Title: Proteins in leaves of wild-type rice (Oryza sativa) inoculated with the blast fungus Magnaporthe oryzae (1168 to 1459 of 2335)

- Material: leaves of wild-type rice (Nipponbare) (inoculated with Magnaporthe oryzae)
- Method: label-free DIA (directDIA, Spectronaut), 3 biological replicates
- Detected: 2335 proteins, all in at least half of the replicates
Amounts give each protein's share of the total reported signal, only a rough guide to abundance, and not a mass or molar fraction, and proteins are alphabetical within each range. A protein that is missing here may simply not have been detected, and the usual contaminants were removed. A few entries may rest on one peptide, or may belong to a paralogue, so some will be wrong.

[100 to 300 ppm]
- 2-oxoglutarate-dependent dioxygenase 11 (2ODD11)
- 4-coumarate--CoA ligase-like 5 (4CLL5)
- Protein argonaute 2 (AGO2)
- Ammonium transporter 3 member 2 (AMT3-2)
- Probable 5'-adenylylsulfate reductase 1, chloroplastic (APR1)
- Acireductone dioxygenase 2 (ARD2)
- Auxin response factor 4 (ARF4)
- Chlorophyll synthase, chloroplastic (CHLG)
- Chaperone protein ClpD1, chloroplastic (CLPD1)
- Coronatine-insensitive protein homolog 2 (COI2)
- Cellulose synthase-like protein D2 (CSLD2)
- Probable 4-hydroxy-tetrahydrodipicolinate reductase 1, chloroplastic (DAPB1)
- Dehydrin DHN1 (DHN1)
- Probable zinc metalloprotease EGY3, chloroplastic (EGY3)
- Elongator complex protein 3 (ELP3)
- Oxaloacetate tautomerase FAHD2, mitochondrial (FAHD2)
- ATP-dependent zinc metalloprotease FTSH 5, mitochondrial (FTSH5)
- GATA transcription factor 17 (GATA17)
- Monothiol glutaredoxin-S10 (GRXS10)
- Monothiol glutaredoxin-S7, chloroplastic (GRXS7)
- DNA gyrase subunit B, chloroplastic/mitochondrial (GYRB)
- Histone deacetylase 1 (HDAC1)
- Histone deacetylase 10, chloroplastic (HDAC10)
- Probable histidine kinase 5 (HK5)
- Stemar-13-ene synthase (KSL8)
- Laccase-19 (LAC19)
- Expressed protein (LOC_Os03g03949)
- Os03g0174100 protein (LOC_Os03g07800)
- Calcium-transporting ATPase (LOC_Os03g10640)
- Os03g0210400 protein (LOC_Os03g11200)
- Purple acid phosphatase (LOC_Os03g11530)
- Beta-hexosaminidase (LOC_Os03g11980)
- Expressed protein (LOC_Os03g12560)
- Sec7 domain containing protein, expressed (LOC_Os03g14260)
- 40S ribosomal protein S20, putative, expressed (LOC_Os03g14530)
- 39 kDa EF-Hand containing protein, putative, expressed (LOC_Os03g14590)
- RNA and export factor-binding protein, putative, expressed (LOC_Os03g17010)
- Nucleolar protein 56 (LOC_Os03g22880)
- Os03g0355200 protein (LOC_Os03g23909)
- Transposon protein, putative, unclassified, expressed (LOC_Os03g25150)
- Cys/Met metabolism PLP-dependent enzyme family protein, expressed (LOC_Os03g25940)
- KH domain-containing protein, putative, expressed (LOC_Os03g25970)
- Os03g0383800 protein (LOC_Os03g26630)
- DnaJ domain containing protein, expressed (LOC_Os03g27460)
- RING-type E3 ubiquitin transferase (LOC_Os03g31400)
- ABC transporter family protein, expressed (LOC_Os03g32630)
- Os03g0454100 protein (LOC_Os03g34300)
- HAD-superfamily hydrolase, subfamily IA, variant 3 containing protein, expressed (LOC_Os03g36750)
- Membrane-associated zinc metalloprotease family protein, expressed (LOC_Os03g38230)
- DnaJ protein, putative (LOC_Os03g44620)
- Os03g0691400 protein (LOC_Os03g48480)
- Expressed protein (LOC_Os03g48920)
- 1-phosphatidylinositol 4-kinase (LOC_Os03g50320)
- Splicing factor 3A subunit 3, putative, expressed (LOC_Os03g50850)
- Myb-like DNA-binding domain containing protein, expressed (LOC_Os03g51220)
- NOT2/NOT3/NOT5 family protein, expressed (LOC_Os03g52594)
- Transferase family protein, expressed (LOC_Os03g53360)
- tRNA (guanine-N(7)-)-methyltransferase non-catalytic subunit (LOC_Os03g53530)
- non-specific serine/threonine protein kinase (LOC_Os03g53720)
- Glucosyl transferase, putative, expressed (LOC_Os03g55030)
- Os03g0795500 protein (LOC_Os03g58130)
- Stem-specific protein TSJT1, putative, expressed (LOC_Os03g58170)
- PRA1 family protein (LOC_Os03g58410)
- Dolichol-phosphate mannosyltransferase subunit 1 (LOC_Os03g60939)
- Nicotinate phosphoribosyltransferase (LOC_Os03g62110)
- Os03g0850000 protein (LOC_Os03g63290)
- GEX1 (LOC_Os09g27040)
- POT family protein, expressed (LOC_Os10g02240)
- Hsp20/alpha crystallin family protein, expressed (LOC_Os10g07210)
- Anther ethylene-upregulated protein ER1, putative, expressed (LOC_Os10g22950)
- phenylalanine--tRNA ligase (LOC_Os10g26130)
- 40S ribosomal protein S17-4, putative, expressed (LOC_Os10g27190)
- poly(A)-specific ribonuclease (LOC_Os10g27230)
- Os10g0470700 protein (LOC_Os10g33210)
- Epoxide hydrolase, putative, expressed (LOC_Os10g35520)
- Expressed protein (LOC_Os10g35710)
- Glutathione S-transferase (LOC_Os10g38470)
- Agenet domain containing protein, expressed (LOC_Os10g41030)
- Os10g0563000 protein (LOC_Os10g41340)
- 60S ribosomal protein L27 (LOC_Os10g41470)
- Eukaryotic translation initiation factor 3 subunit B (LOC_Os10g41960)
- Pyruvate kinase (LOC_Os10g42100)
- DNAJ heat shock N-terminal domain-containing protein, putative, expressed (LOC_Os10g42439)
- Associated with HOX family protein, expressed (LOC_Os11g06020)
- G-protein alpha subunit, putative, expressed (LOC_Os11g10050)
- Dirigent protein (LOC_Os11g10870)
- glucuronokinase (LOC_Os11g11060)
- Os11g0222000 protein (LOC_Os11g11490)
- UBX domain, putative (LOC_Os11g18880)
- 60S ribosomal protein L38, putative, expressed (LOC_Os11g24610)
- Expressed protein (LOC_Os11g32470)
- Maf-like protein, expressed (LOC_Os11g34770)
- Acyl-coenzyme A oxidase (LOC_Os11g39220)
- Leucine Rich Repeat family protein, expressed (LOC_Os11g43250)
- Os11g0657100 protein (LOC_Os11g43600)
- Expressed protein (LOC_Os12g03540)
- Nucleoporin autopeptidase (LOC_Os12g06890)
- Amidase family protein, expressed (LOC_Os12g07150)
- mRNA guanylyltransferase (LOC_Os12g09120)
- Transposon protein, putative, Mutator sub-class, expressed (LOC_Os12g12360)
- Os12g0514000 protein (LOC_Os12g32940)
- Adaptor complexes medium subunit family protein, expressed (LOC_Os12g34370)
- Os12g0569300 protein (LOC_Os12g38150)
- Methionine aminopeptidase 2 (LOC_Os12g43370)
- Expressed protein (LOC_Os12g44370)
- Probable cytokinin riboside 5'-monophosphate phosphoribohydrolase LOGL1 (LOGL1)
- Multicopper oxidase LPR1 homolog 2 (LPR2)
- Monodehydroascorbate reductase 1, peroxisomal (MDAR1)
- Peptide methionine sulfoxide reductase B1, chloroplastic (MSRB1)
- Methylthioribose kinase 2 (MTK2)
- Nucleosome assembly protein 1;2 (NAP1;2)
- Sodium/calcium exchanger NCL1 (NCL1)
- Serine/threonine-protein kinase Nek6 (NEK6)
- Nuclear transcription factor Y subunit B-2 (NFYB2)
- Nuclear matrix constituent protein 1a (NMCP1A)
- Ribose-phosphate pyrophosphokinase 3, chloroplastic (Os01g0723600)
- Cysteine proteinase inhibitor 1 (Os01g0803200)
- Probable NADPH:quinone oxidoreductase 2 (Os01g0954000)
- Protein transport protein Sec61 subunit gamma (Os02g0178400)
- Zinc finger CCCH domain-containing protein 14 (Os02g0194200)
- Coatomer subunit beta'-2 (Os02g0209100)
- Probable ascorbate-specific transmembrane electron transporter 1 (Os02g0642300)
- Probable histone H2A variant 1 (Os03g0162200/Os03g0743400)
- Pyruvate dehydrogenase E1 component subunit beta-4, chloroplastic (Os03g0645100)
- Putative linoleate 9S-lipoxygenase 3 (Os03g0700400)
- Probable gamma-aminobutyrate transaminase 2, mitochondrial (Os04g0614500)
- Thioredoxin-like protein CXXS1 (Os04g0629500)
- Zinc finger CCCH domain-containing protein 40 (Os06g0170500)
- Ribose-phosphate pyrophosphokinase 2, chloroplastic (Os06g0617800)
- Probable protein phosphatase 2C 58 (Os06g0651600)
- Ferredoxin--NADP reductase, embryo isozyme, chloroplastic (Os07g0147900)
- Probable V-type proton ATPase subunit H (Os07g0549700)
- Probable adenylate kinase 2, chloroplastic (Os08g0109300)
- GDT1-like protein 4 (Os08g0528500/Os11g0472500)
- Probable 6-phosphogluconolactonase 4, chloroplastic (Os09g0529100)
- Probable protein phosphatase 2C 70 (Os09g0558000)
- Probable aldehyde oxidase 1 (Os10g0138100)
- DEAD-box ATP-dependent RNA helicase 12 (Os10g0503700)
- Probable dolichyl-diphosphooligosaccharide--protein glycosyltransferase subunit 3 (OST3)
- Probable inorganic phosphate transporter 1-5 (PHT1-5)
- Probable anion transporter 4, chloroplastic (PHT4;4)
- Phosphoenolpyruvate/phosphate translocator 3, chloroplastic (PPT3)
- Abscisic acid receptor PYL10 (PYL10)
- Dihydroorotase, mitochondrial (PYRC)
- Ricin B-like lectin R40G3 (R40G3)
- GTP-binding nuclear protein Ran-1 (RAN1)
- Guanine nucleotide-binding protein subunit beta (RGB1)
- Replication protein A 32 kDa subunit B (RPA2B)
- Large ribosomal subunit protein eL8z (RPL7A-1/RPL7A-2)
- Small ribosomal subunit protein eS10z (RPS10-1/RPS10-2)
- Beta-glucosidase-like SFR2, chloroplastic (SFR2)
- SEC1 family transport protein SLY1 (SLY1)
- Spermidine synthase 1 (SPDSYN1)
- FACT complex subunit SPT16 (SPT16)
- Soluble starch synthase 1, chloroplastic/amyloplastic (SS1)
- Sucrose transport protein SUT1 (SUT1)
- Protein TIC 62, chloroplastic (TIC62)
- Eukaryotic translation initiation factor 3 subunit K (TIF3K1)
- Probable (S)-ureidoglycine aminohydrolase (UGLYAH)
- Mitochondrial outer membrane protein porin 4 (VDAC4)
- Zinc transporter 8 (ZIP8)

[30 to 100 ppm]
- Homoarginine-6-hydroxylase 2-ODD-233 (2ODD33)
- 4-coumarate--CoA ligase 5 (4CL5)
- ABC transporter G family member 37 (ABCG37)
- Probable calcium-transporting ATPase 9, plasma membrane-type (ACA9)
- Actin-related protein 9 (ARP9)
- Beta-glucosidase 27 (BGLU27)
- Beta-glucosidase 31 (BGLU31)
- Beta-glucosidase 6 (BGLU6)
- Beta-glucosidase 8 (BGLU8)
- Probable protein phosphatase 2C 34 (BIPP2C2)
- Calmodulin-1 (CAM1-1)
- Calmodulin-binding transcription activator CBT (CBT)
- NADPH--cytochrome P450 reductase 2 (CPR2)
- Probable mixed-linked glucan synthase 6 (CSLF6)
- Strigolactone esterase D14 (D14)
- Urea-proton symporter DUR3 (DUR3)
- Expansin-like B1 (EXLB1)
- Glutamate dehydrogenase 3, mitochondrial (GDH3)
- L-galactono-1,4-lactone dehydrogenase 1, mitochondrial (GLDH1)
- Monothiol glutaredoxin-S1, mitochondrial (GRXS1)
- Probable DNA gyrase subunit A, chloroplastic/mitochondrial (GYRA)
- Probable potassium transporter 14 (HAK14)
- Potassium transporter 7 (HAK7)
- Heat stress transcription factor A-1 (HSFA1)
- Inositol-tetrakisphosphate 1-kinase 6 (ITPK6)
- Probable voltage-gated potassium channel subunit beta (KOB1)
- Ent-sandaracopimara-8(14),15-diene synthase, chloroplastic (KSL10)
- Laccase-6 (LAC6)
- GHMP kinases putative ATP-binding protein, expressed (LOC_Os03g02410)
- EF hand family protein, expressed (LOC_Os03g03830)
- FAD binding domain containing protein, expressed (LOC_Os03g05920)
- Expressed protein (LOC_Os03g06720)
- Expressed protein (LOC_Os03g08830)
- Expressed protein (LOC_Os03g11220)
- Leucine Rich Repeat family protein, expressed (LOC_Os03g12250)
- Cytochrome P450 family protein, expressed (LOC_Os03g12260)
- Helix-loop-helix DNA-binding domain containing protein, expressed (LOC_Os03g12940)
- Cytochrome P450 family protein, expressed (LOC_Os03g14400)
- phosphomevalonate kinase (LOC_Os03g14830)
- Glycosyl transferase, group 1 family protein, expressed (LOC_Os03g15840)
- Os03g0289400 protein (LOC_Os03g18020)
- E1 ubiquitin-activating enzyme (LOC_Os03g18380)
- 40S ribosomal protein S7 (LOC_Os03g18580)
- non-specific serine/threonine protein kinase (LOC_Os03g21230)
- Insulinase containing protein, expressed (LOC_Os03g21810)
- Nuclear pore protein (LOC_Os03g22690)
- IQ calmodulin-binding motif family protein, expressed (LOC_Os03g23960)
- Large ribosomal subunit protein uL6c (LOC_Os03g24020)
- Os03g0367900 protein (LOC_Os03g25270)
- Cytochrome P450 family protein, expressed (LOC_Os03g25480)
- Expressed protein (LOC_Os03g26960)
- Phospholipase D (LOC_Os03g27370)
- Leucine-rich repeat transmembrane protein kinase 1, putative, expressed (LOC_Os03g27990)
- Jacalin-like lectin domain containing protein, expressed (LOC_Os03g28160)
- NAD dependent epimerase/dehydratase family protein, expressed (LOC_Os03g29170)
- DNA helicase (LOC_Os03g38990)
- CBS domain containing protein, expressed (LOC_Os03g39640)
- non-specific serine/threonine protein kinase (LOC_Os03g49620)
- Expressed protein (LOC_Os03g52120)
- GRAM domain containing protein, expressed (LOC_Os03g52670)
- 40S ribosomal protein S2, putative, expressed (LOC_Os03g59310)
- Transcription elongation factor (LOC_Os03g60130)
- Glycoside hydrolase family 28 protein, putative, expressed (LOC_Os03g61800)
- Os03g0843400 protein (LOC_Os03g62630)
- Ankyrin repeat domain protein 2, putative, expressed (LOC_Os03g63480)
- Expressed protein (LOC_Os03g64140)
- Ubiquitin carboxyl-terminal hydrolase (LOC_Os10g07270)
- Os10g0321700 protein (LOC_Os10g17454)
- Mevalonate kinase (LOC_Os10g18220)
- Large secreted protein, putative, expressed (LOC_Os10g19880)
- Os10g0464100 protein (LOC_Os10g32710)
- FF domain containing protein, expressed (LOC_Os10g34380)
- Protein kinase domain containing protein, expressed (LOC_Os10g37480)
- Expressed protein (LOC_Os10g39150)
- Expressed protein (LOC_Os11g01890)
- HEAT repeat family protein, expressed (LOC_Os11g04220)
- Purple acid phosphatase (LOC_Os11g05400)
- Protein-tyrosine phosphatase containing protein, expressed (LOC_Os11g07850)
- Os11g0199700 protein (LOC_Os11g09329)
- La domain-containing protein, putative, expressed (LOC_Os11g14300)
- Os11g0490900 protein (LOC_Os11g29870)
- ubiquitinyl hydrolase 1 (LOC_Os11g36470)
- Phosphoesterase family protein, putative, expressed (LOC_Os11g38050)
- non-specific serine/threonine protein kinase (LOC_Os11g38850)
- phosphoserine phosphatase (LOC_Os11g41160)
- Leucine Rich Repeat family protein, expressed (LOC_Os11g42660)
- AAA-type ATPase family protein, putative, expressed (LOC_Os11g43970)
- Protein kinase domain containing protein (LOC_Os11g46900)
- non-specific serine/threonine protein kinase (LOC_Os12g01200)
- Expressed protein (LOC_Os12g05920)
- 5-formyltetrahydrofolate cyclo-ligase family protein, putative, expressed (LOC_Os12g07020)
- Aspartic proteinase Asp1 (LOC_Os12g07780)
- Expressed protein (LOC_Os12g09620)
- AP complex subunit sigma (LOC_Os12g10560)
- RING-type E3 ubiquitin transferase (LOC_Os12g17900)
- Cystinosin homolog (LOC_Os12g18110)
- HECT-type E3 ubiquitin transferase (LOC_Os12g24080)
- ATPase, AAA family protein (LOC_Os12g28137)
- Peroxidase (LOC_Os12g34524)
- Plus-3 domain containing protein, expressed (LOC_Os12g35030)
- Conserved oligomeric Golgi complex subunit 8 (LOC_Os12g35290)
- Expressed protein (LOC_Os12g37860)
- Protein kinase domain containing protein, expressed (LOC_Os12g40419)
- Metal tolerance protein 1 (MTP1)
- UDP-N-acetylmuramoyl-L-alanyl-D-glutamate--2,6-diaminopimelate ligase MurE homolog, chloroplastic (MURE)
- Nitrate reductase [NADH] 1 (NIA1)
- Nuclear transport factor 2 (NTF2)
- Probable protein phosphatase 2C 1 (Os01g0164600)
- Probable histone H2A.5 (Os01g0502700)
- Zinc finger CCCH domain-containing protein 12 (Os01g0917400)
- Probable NADPH:quinone oxidoreductase 1 (Os01g0953600)
- Probable histone acetyltransferase HAC-like 1 (Os02g0137500)
- Probable lipoxygenase 6 (Os03g0179900)
- Eukaryotic translation initiation factor isoform 4G-1 (Os04g0499300)
- CASP-like protein 4B4 (Os05g0344400)
- Ferrochelatase-2, chloroplastic (Os05g0361200)
- Asparagine synthetase [glutamine-hydrolyzing] 2 (Os06g0265000)
- Probable protein phosphatase 2C 59 (Os06g0698300)
- Putative aldehyde oxidase-like protein (Os07g0281700)
- PHD finger protein ALFIN-LIKE 9 (Os07g0608400)
- Small ribosomal subunit protein uS15z (Os08g0117200)
- Lon protease homolog 2, peroxisomal (Os09g0533400)
- Cysteine--tRNA ligase CPS1 homolog, chloroplastic/mitochondrial (Os09g0556500)
- Large ribosomal subunit protein uL5c (RPL5)
- Serine/threonine-protein kinase SAPK7 (SAPK7)
- Preprotein translocase subunit SECY, chloroplastic (SECY)
- LRR receptor kinase SERK2 (SERK4)
- Signal peptide peptidase-like 4 (SPPL4)
- Splicing factor U2af large subunit B (U2AF65B)
- Uridine 5'-monophosphate synthase (UMPS1)
- Urease accessory protein G (UREG)